== Bos taurus SERBP1 (SERPINE1 mRNA binding protein 1) ==

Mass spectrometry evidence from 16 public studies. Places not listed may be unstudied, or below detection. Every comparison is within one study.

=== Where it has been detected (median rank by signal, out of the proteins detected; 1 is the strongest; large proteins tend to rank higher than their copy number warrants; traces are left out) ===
* MDBK cells (Bos taurus with Caprine alphaherpesvirus 1) | #140 of 3100 (1 study)
* testis | #180 of 4400 (1 study)
* MDBK cells | #160 of 3100 (1 study)
* rumen epithelium | #320 of 3000 (1 study)
* myoblasts | #420 of 4800 (1 study)
* granulosa cells | #430 of 4100 (1 study)
* arcuate nucleus | #450 of 4300 (1 study)
* cumulus cells | #440 of 2100 (1 study)
* endometrial epithelial cells | #400 of 1700 (1 study)
* corpus luteum | #410 of 1700 (1 study)
* blastocyst | #470 of 2200 (2 studies, 380 to 570)
* anterior pituitary | #730 of 3800 (1 study)
* oocytes | #290 of 560 (1 study)
* kidney | #1400 of 5200 (1 study)

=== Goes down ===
* dexamethasone vs untreated [culture medium of knee articular cartilage explants from 1-2-week-old calves]: 44x (n=3)
* pregnancy month >7 vs month 1-2 [corpus luteum of German Fleckvieh dairy cows]: 2.4x (n=8)
* conventional differentiation medium vs undifferentiated myoblasts in myoblast medium [primary bovine myoblast lines derived from skeletal muscle and expanded in culture]: 1.9x (n=2)

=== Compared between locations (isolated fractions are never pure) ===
* outer cortex region 1 vs outer cortex region 2 [insoluble fraction of lens cortex fiber cells from bovine lenses]: 3.4x higher (n=4)